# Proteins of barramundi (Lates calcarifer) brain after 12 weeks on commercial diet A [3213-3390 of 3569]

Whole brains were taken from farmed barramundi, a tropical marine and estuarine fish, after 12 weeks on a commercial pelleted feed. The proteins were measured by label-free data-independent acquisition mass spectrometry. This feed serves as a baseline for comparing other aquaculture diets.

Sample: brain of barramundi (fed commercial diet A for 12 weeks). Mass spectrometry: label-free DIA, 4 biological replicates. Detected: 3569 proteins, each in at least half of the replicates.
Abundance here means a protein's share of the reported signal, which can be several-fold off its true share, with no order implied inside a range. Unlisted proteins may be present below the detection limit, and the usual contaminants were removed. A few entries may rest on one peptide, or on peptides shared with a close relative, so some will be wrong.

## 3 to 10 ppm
  A0A4W6C2Q7 – UPAR/Ly6 domain-containing protein
  A0A4W6CSZ1 – Tripartite motif-containing protein 16-like
  A0A4W6E4U7 – receptor protein-tyrosine kinase (EC 2.7.10.1)
  A0A4W6ECI6 – Cadherin domain-containing protein
  A0A4W6G849 – BLOC-1 related complex subunit 6
  A0A4W6G9G7 – Acyl-CoA dehydrogenase family, member 11
  AASS – Aminoadipate-semialdehyde synthase [A0A4W6DSK5]
  ACYP2 – Acylphosphatase 2 [A0A4W6BQP7]
  ADCY9 – adenylate cyclase (EC 4.6.1.1) [A0A4W6BNZ7]
  ADPGK – ADP-dependent glucokinase [A0A4W6C111]
  AGAP2 – ArfGAP with GTPase domain, ankyrin repeat and PH domain 2 [A0A4W6BZE4]
  AIDA – Axin interactor, dorsalization associated (Axin interactor, dorsalization-associated protein isoform X2) [A0A4W6EV32]
  ANKRD29 – Ankyrin repeat domain 29 (Ankyrin repeat domain-containing protein 29 isoform X1) [A0A4W6CMF6]
  APEX1 – exodeoxyribonuclease III (EC 3.1.11.2) (APEX nuclease) (Apurinic-apyrimidinic endonuclease 1) [A0A4W6FZM0]
  ATP8 – ATP synthase protein 8 [Q3IA72]
  BUB3 – BUB3 mitotic checkpoint protein [A0A4W6F722]
  CAPRIN1 – Cell cycle associated protein 1a [A0A4W6D0Z6]
  CHMP1B – Charged multivesicular body protein 1B [A0A4W6FJP9]
  CNR1 – Cannabinoid receptor [A0A4W6EK35]
  CRBN – Protein cereblon [A0A4W6EIE0]
  DAPL1 – Death associated protein 1b [A0A4W6FQT2]
  DYRK1A – dual-specificity kinase (EC 2.7.12.1) [A0A4W6FG04]
  EIF3M – Eukaryotic translation initiation factor 3 subunit M (eIF3m) [A0A4W6CGN7]
  HCN1 – Hyperpolarization activated cyclic nucleotide gated potassium channel 1 [A0A4W6CGH9]
  KHDRBS1 – KH domain containing, RNA binding, signal transduction associated 1b [A0A4W6BM96]
  KIF21A – Kinesin family member 21A [A0A4W6E350]
  LLGL2 – LLGL scribble cell polarity complex component 2 [A0A4W6EL31]
  LOC108884621 – COP9 signalosome complex subunit 8 [A0A4W6FPL4]
  LOC108902430 – C-type lectin domain-containing protein [A0A4W6DPG9]
  MARCHF8 – E3 ubiquitin-protein ligase MARCH8 isoform X2 (Membrane-associated ring finger (C3HC4) 8) [A0A4W6CC82]
  MLYCD – Malonyl-CoA decarboxylase [A0A4W6DBF5]
  mroh1 – Maestro heat-like repeat family member 1 (Maestro heat-like repeat-containing protein family member 1 isoform X1) [A0A4W6EET3]
  MTCL3 – Protein SOGA3 isoform X5 (SOGA family member 3) [A0A4W6EGW8]
  NCBP1 – Nuclear cap binding protein subunit 1 [A0A4W6CC70]
  nrip2 – Nuclear receptor interacting protein 2 (Nuclear receptor-interacting protein 2 isoform X1) [A0A4W6G2M7]
  NUP160 – Nucleoporin 160 [A0A4W6C340]
  OGN – Mimecan (Osteoglycin) [A0A4W6CFM8]
  PCYT1A – choline-phosphate cytidylyltransferase (EC 2.7.7.15) [A0A4W6F222]
  PPP1R12A – Protein phosphatase 1 regulatory subunit [A0A4W6C7I3]
  PSAP – Prosaposin [A0A4W6E618]
  PTK2 – non-specific protein-tyrosine kinase (EC 2.7.10.2) [A0A4W6C6D5]
  rab11fip5b – Rab11 family-interacting protein 1 [A0A4W6FKV4]
  RAB3GAP1 – Rab3 GTPase-activating protein catalytic subunit [A0A4W6ELK2]
  RALBP1 – RalA-binding protein 1 [A0A4W6FP00]
  SGPP1 – Sphingosine-1-phosphate phosphatase 1 [A0A4W6D0B7]
  SH2B2 – SH2B adapter protein 2 (SH2B adaptor protein 2) [A0A4W6CSC8]
  SH3KBP1 – SH3 domain containing kinase binding protein 1 [A0A4W6BSS7]
  SNAP47 – Synaptosomal-associated protein 47 (Synaptosome associated protein 47) [A0A4W6C5W8]
  SNX27 – Sorting nexin-27a [A0A4W6FDI7]
  SPCS2 – Signal peptidase complex subunit 2 [A0A4W6DX45]
  SRSF5 – Serine and arginine rich splicing factor 5b [A0A4W6FW38]
  synj2bp – Synaptojanin-2-binding protein [A0A4W6FGY8]
  TRAPPC8 – Trafficking protein particle complex subunit 8 [A0A4W6CYI7]
  TSC1 – TSC complex subunit 1b [A0A4W6FEC0]
  USP24 – ubiquitinyl hydrolase 1 (EC 3.4.19.12) [A0A4W6CTA7]
  VPS53 – Vacuolar protein sorting-associated protein 53 homolog [A0A4W6D1X6]
  WDR13 – WD repeat domain 13 (WD repeat-containing protein 13) [A0A4W6DUS8]
  zgc:101540 – long-chain-fatty-acid--CoA ligase (EC 6.2.1.3) (Long-chain-fatty-acid--CoA ligase) [A0A4W6CZL7]

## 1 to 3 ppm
  A0A4W6CAB3 – AP complex subunit sigma
  A0A4W6CAV9 – NACHT domain-containing protein
  A0A4W6CFC6 – Peroxiredoxin-like 2A (Peroxiredoxin-like 2 activated in M-CSF stimulated monocytes) (Redox-regulatory protein FAM213A)
  A0A4W6CFQ6 – Putative monooxygenase p33MONOX
  A0A4W6DFL0 – Tropomyosin 3
  A0A4W6DK81 – CDC42 effector protein (Rho GTPase binding) 1b
  A0A4W6DPU1 – Regulator of microtubule dynamics protein 3 (Protein FAM82A2) (Protein FAM82C)
  A0A4W6DQR5 – Actinin alpha 3a
  A0A4W6DQS2 – C3/C5 convertase
  A0A4W6DWR7 – Nucleoporin 153
  A0A4W6E1B0 – ADP-ribosyl cyclase/cyclic ADP-ribose hydrolase (EC 3.2.2.6)
  A0A4W6EKE2 – Methyl CpG binding protein 2
  A0A4W6FVE5 – CD40 molecule, TNF receptor superfamily member 5
  A0A4W6FWF2 – RRM domain-containing protein
  AGPAT2 – 1-acyl-sn-glycerol-3-phosphate acyltransferase (EC 2.3.1.51) [A0A4W6F3C8]
  AGRN – Agrin [A0A4W6C2I3]
  AKT2 – non-specific serine/threonine protein kinase (EC 2.7.11.1) [A0A4W6CT07]
  ANKRD28 – Ankyrin repeat domain 28 [A0A4W6DHA6]
  ANP32D – Acidic leucine-rich nuclear phosphoprotein 32 family member [A0A4W6F7J7]
  ARFGAP2 – ADP-ribosylation factor GTPase-activating protein 2 (Zinc finger protein 289) [A0A4W6CIT8]
  ARFGEF2 – ADP ribosylation factor guanine nucleotide exchange factor 2 (Brefeldin A-inhibited guanine nucleotide-exchange protein 2 isoform X1) [A0A4W6BKV0]
  ARIH2 – RBR-type E3 ubiquitin transferase (EC 2.3.2.31) [A0A4W6G800]
  ARK2N – Chromosome 18 open reading frame 25 (Protein C18orf25 homolog isoform X3) [A0A4W6BTX3]
  ASAH1 – Acid ceramidase (EC 3.5.1.23) [A0A4W6CM21]
  atox1 – Copper transport protein ATOX1 (Metal transport protein ATX1) [A0A4W6CMR4]
  BABAM2 – BRISC and BRCA1-A complex member 2 [A0A4W6F8S4]
  BAG5 – BAG family molecular chaperone regulator 5 (Bcl-2-associated athanogene 5) [A0A4W6C9B0]
  BAIAP3 – BAI1-associated protein 3 [A0A4W6C4K1]
  BLTP3B – UHRF1 binding protein 1-like [A0A4W6FFM5]
  C15orf48 – Chromosome 15 open reading frame 48 (Normal mucosa of esophagus-specific gene 1 protein) [A0A4W6BMI0]
  camk1db – Calcium/calmodulin-dependent protein kinase 1Db [A0A4W6F4T0]
  CCAR1 – Cell division cycle and apoptosis regulator 1 (Cell division cycle and apoptosis regulator protein 1) [A0A4W6C5M2]
  CCDC134 – Coiled-coil domain containing 134 [A0A4W6DN86]
  CHAT – Choline O-acetyltransferase (EC 2.3.1.6) [A0A4W6F6Q5]
  CIT – Citron rho-interacting serine/threonine kinase [A0A4W6G790]
  CLNS1A – Methylosome subunit pICln (Chloride conductance regulatory protein ICln) [A0A4W6FF09]
  CLSTN1 – Calsyntenin 1 [A0A4W6CFB9]
  CUL4B – Cullin 4B [A0A4W6FU05]
  DAB2 – DAB adaptor protein 2 [A0A4W6FC55]
  DNAJC13 – DnaJ heat shock protein family (Hsp40) member C13 [A0A4W6E2H2]
  ENAH – ENAH actin regulator [A0A4W6DNZ3]
  ENPEP – Aminopeptidase (EC 3.4.11.-) [A0A4W6BL56]
  epn1a – Epsin 1a [A0A4W6D8T5]
  EXOC1 – Exocyst complex component 1 [A0A4W6CF77]
  EXOC8 – Exocyst complex component 8 [A0A4W6ENQ7]
  FAF2 – Fas associated factor family member 2 [A0A4W6CUB5]
  FBXL16 – F-box and leucine-rich repeat protein 16 (F-box/LRR-repeat protein 16) [A0A4W6DXV7]
  git2b – G protein-coupled receptor kinase interacting ArfGAP 2b [A0A4W6D0D1]
  GUSB – Beta-glucuronidase (EC 3.2.1.31) [A0A4W6EPJ3]
  HTATSF1 – HIV Tat-specific factor 1 (HIV-1 Tat specific factor 1) [A0A4W6F4T5]
  IBA57 – Iron-sulfur cluster assembly factor IBA57 (Transferase CAF17 homolog, mitochondrial) [A0A4W6CC79]
  INF2 – Inverted formin 2 [A0A4W6DV53]
  IQGAP1 – IQ motif containing GTPase activating protein 1 [A0A4W6C1L1]
  KALRN – non-specific serine/threonine protein kinase (EC 2.7.11.1) [A0A4W6G2D8]
  KCTD2 – BTB/POZ domain-containing protein KCTD2 (Potassium channel tetramerization domain containing 2) [A0A4W6DZP9]
  LAMTOR1 – Ragulator complex protein LAMTOR1 (Late endosomal/lysosomal adaptor and MAPK and MTOR activator 1) [A0A4W6F6B8]
  LAMTOR3 – Late endosomal/lysosomal adaptor, MAPK and MTOR activator 3 (Ragulator complex protein LAMTOR3) [A0A4W6EUL2]
  LOC108875314 – Ras-related protein Rab-14 (EC 3.6.5.2) [A0A4W6DZF2]
  LOC108884372 – Transporter [A0A4W6EX76]
  LOC108884886 – Armadillo repeat-containing protein 1 [A0A4W6CH28]
  LOC108889527 – G-protein coupled receptors family 3 profile domain-containing protein [A0A4W6E0B8]
  LOC108890260 – Ferritin [A0A4W6ER29]
  LOC108891678 – Charged multivesicular body protein 4b [A0A4W6BLX0]
  LOC108897085 – Mitogen-activated protein kinase kinase kinase kinase 4 [A0A4W6DFZ1]
  LOC108899847 – Solute carrier organic anion transporter family member [A0A4W6E128]
  LRRC4C – Leucine rich repeat containing 4C (Leucine-rich repeat-containing protein 4C-like) [A0A4W6EPU7]
  lxn – Latexin [A0A4W6CR91]
  man2c1 – alpha-mannosidase (EC 3.2.1.24) [A0A4W6DGM6]
  MAPK13 – mitogen-activated protein kinase (EC 2.7.11.24) [A0A4W6BZV9]
  MAPKAPK3 – non-specific serine/threonine protein kinase (EC 2.7.11.1) [A0A4W6EP97]
  MARK3 – non-specific serine/threonine protein kinase (EC 2.7.11.1) [A0A4W6EJQ1]
  mov10l1 – Neural EGFL like 2 [A0A4W6FMN5]
  MTRF1L – Mitochondrial translation release factor 1 like [A0A4W6EXI6]
  MYH9 – Myosin-9 (Myosin heavy chain 9) (Myosin heavy chain, non-muscle IIa) (Non-muscle myosin heavy chain IIa) [A0A4W6EW90]
  NAA15 – N-alpha-acetyltransferase 15, NatA auxiliary subunit b [A0A4W6DF51]
  NCAN – Neurocan [A0A4W6D9Z7]
  NDUFB7 – NADH dehydrogenase [ubiquinone] 1 beta subcomplex subunit 7 (Complex I-B18) (NADH-ubiquinone oxidoreductase B18 subunit) [A0A4W6DHQ6]
  nradd – Neurotrophin receptor associated death domain (Tumor necrosis factor receptor superfamily member 16) [A0A4W6DRN5]
  NRXN2 – Neurexin 2 [A0A4W6D9Y2]
  OXSM – 3-oxoacyl-[acyl-carrier-protein] synthase [A0A4W6EUJ3]
  PAPSS1 – 3'-phosphoadenosine 5'-phosphosulfate synthase 1 [A0A4W6C9Q5]
  PDLIM1 – PDZ and LIM domain 1 (elfin) (PDZ and LIM domain protein 1) [A0A4W6CZI0]
  PDZD8 – PDZ domain containing 8 (PDZ domain-containing protein 8) [A0A4W6E8E4]
  PFKFB2 – 6-phosphofructo-2-kinase/fructose-2,6-bisphosphatase 2 (EC 2.7.1.105) (EC 3.1.3.46) (6PF-2-K/Fru-2,6-P2ase heart-type isozyme) [A0A4W6CSU5]
  PNPLA8 – Patatin like phospholipase domain containing 8 [A0A4W6DBQ2]
  PPIE – Peptidyl-prolyl cis-trans isomerase E (PPIase E) (EC 5.2.1.8) [A0A4W6DRM2]
  PPIP5K1 – Inositol hexakisphosphate and diphosphoinositol-pentakisphosphate kinase (EC 2.7.4.24) [A0A4W6C4A3]
  RANBP2 – RAN binding protein 2 [A0A4W6FI13]
  RAPH1 – Ras association (RalGDS/AF-6) and pleckstrin homology domains 1b (Ras-associated and pleckstrin homology domains-containing protein 1b isoform X2) [A0A4W6G362]
  RASA1 – RAS p21 protein activator 1 [A0A4W6G7T5]
  RPTOR – Regulatory associated protein of MTOR complex 1 [A0A4W6DBG5]
  RTCA – RNA 3'-terminal phosphate cyclase (EC 6.5.1.4) (RNA terminal phosphate cyclase domain-containing protein 1) [A0A4W6FXE4]
  SEC23IP – SEC23-interacting protein [A0A4W6CXU0]
  SEC61B – Protein transport protein Sec61 subunit beta [A0A4W6CJ40]
  SF3A1 – Splicing factor 3A subunit 1 isoform X1 (Splicing factor 3a, subunit 1) [A0A4W6FQD9]
  SH3GLB1 – Endophilin-B1 (SH3 domain-containing GRB2-like protein B1) [A0A4W6C850]
  si:ch211-1a19.3 – Si:ch211-1a19.3 [A0A4W6F6U6]
  SIRT3 – NAD-dependent protein deacetylase sirtuin-3, mitochondrial (Sirtuin 3) [A0A4W6CB57]
  SLC1A4 – Amino acid transporter [A0A4W6C4Y6]
  SLC24A2 – Sodium/potassium/calcium exchanger 2 isoform X1 (Solute carrier family 24 member 2) [A0A4W6EGI7]
  SMARCA4 – SWI/SNF related, matrix associated, actin dependent regulator of chromatin, subfamily a, member 4a [A0A4W6EY00]
  SNPH – Syntaphilin [A0A4W6BLP3]
  SPECC1 – Cytospin-B isoform X2 (Sperm antigen with calponin homology and coiled-coil domains 1) [A0A4W6EQB0]
  SPTB – Spectrin beta chain [A0A4W6CML6]
  STRN4 – Striatin 4 [A0A4W6EQW9]
  STX16 – Syntaxin 16 (Syntaxin-16 isoform X2) [A0A4W6FWN4]
  STXBP2 – Syntaxin binding protein 2 [A0A4W6FPT9]
  SURF4 – Surfeit locus protein 4 [A0A4W6CWE2]
  SYVN1 – RING-type E3 ubiquitin transferase (EC 2.3.2.27) [A0A4W6FUI6]
  TENM4 – Teneurin transmembrane protein 4 [A0A4W6C851]
  TMEM106B – Transmembrane protein 106B [A0A4W6CRH5]
  TRIP12 – E3 ubiquitin-protein ligase (EC 2.3.2.26) [A0A4W6EH09]
  UMPS – Uridine 5'-monophosphate synthase (EC 2.4.2.10) (EC 4.1.1.23) [A0A4W6G5W4]
  UNC5C – Netrin receptor UNC5 [A0A4W6CNK5]
  UQCC1 – Ubiquinol-cytochrome c reductase complex assembly factor 1 [A0A4W6BVB2]
  VCPIP1 – ubiquitinyl hydrolase 1 (EC 3.4.19.12) [A0A4W6CLN2]
  VPS50 – VPS50 subunit of EARP/GARPII complex [A0A4W6ERT4]
  YARS2 – Tyrosine--tRNA ligase (EC 6.1.1.1) (Tyrosyl-tRNA synthetase) [A0A4W6CWA6]
  YTHDF1 – YTH domain-containing family protein [A0A4W6DYD7]
  YTHDF2 – YTH domain-containing family protein [A0A4W6EQC1]